# Streptococcus pneumoniae BHN418 in exponential growth: nasal-mimicking metal and sugar medium versus standard chemically defined medium

The pneumococcal carriage isolate BHN418 (serotype 6B) was grown to exponential phase either in a standard chemically defined medium or in a version adjusted to the metal ion and monosaccharide concentrations measured in human nasal fluid. Manganese and cobalt were undetectable in nasal fluid and were set at the detection limit, so the adapted medium is much poorer in these metals. Whole-cell proteomes were compared to see how the bacterium adapts to conditions resembling the upper respiratory tract.

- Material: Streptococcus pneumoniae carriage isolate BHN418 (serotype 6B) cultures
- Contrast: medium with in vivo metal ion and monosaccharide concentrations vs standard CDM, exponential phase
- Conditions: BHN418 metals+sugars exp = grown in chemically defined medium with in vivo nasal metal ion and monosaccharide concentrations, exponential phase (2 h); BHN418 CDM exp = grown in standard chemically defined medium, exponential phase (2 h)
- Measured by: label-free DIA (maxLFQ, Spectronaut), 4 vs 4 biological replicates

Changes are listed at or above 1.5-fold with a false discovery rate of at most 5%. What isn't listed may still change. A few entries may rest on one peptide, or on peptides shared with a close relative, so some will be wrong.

Of 1507 proteins tested, 3 were higher and 2 lower in “BHN418 metals+sugars exp” than in “BHN418 CDM exp”.

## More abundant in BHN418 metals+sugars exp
id,protein,factor,replicates_agreeing
BHN100_00372,Manganese import ATP-binding protein ScaC,23×,4/4
BHN100_00374,Manganese ABC transporter substrate-binding lipoprotein,13×,4/4
BHN100_00279,hypothetical protein,10×,4/4

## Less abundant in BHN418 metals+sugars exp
id,name,factor,replicates_agreeing
BHN100_00811,Petrobactin-binding protein YclQ,5.4×,4/4
BHN100_01107,Serine protease Do-like HtrA,5.2×,4/4

Few proteins differ at this stage, and the strongest rises are in the manganese ABC importer ATP-binding protein ScaC and its substrate-binding lipoprotein, as expected for cells sensing manganese scarcity. A petrobactin-binding iron-siderophore protein and the surface protease HtrA are lower. The manganese importer and petrobactin-binding protein changes also occur in medium with adjusted metals but unchanged sugars.